**LOC123085793 EGF-like calcium-binding domain-containing protein, Triticum aestivum [A0A3B6HRZ7]**

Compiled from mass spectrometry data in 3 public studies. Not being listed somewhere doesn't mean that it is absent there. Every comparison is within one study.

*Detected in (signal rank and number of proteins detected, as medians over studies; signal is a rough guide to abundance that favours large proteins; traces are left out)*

root | no. 790 of 6100 (1 study)
wheat flour | no. 1100 of 1900 (1 study)
leaf | no. 2400 of 4100 (1 study)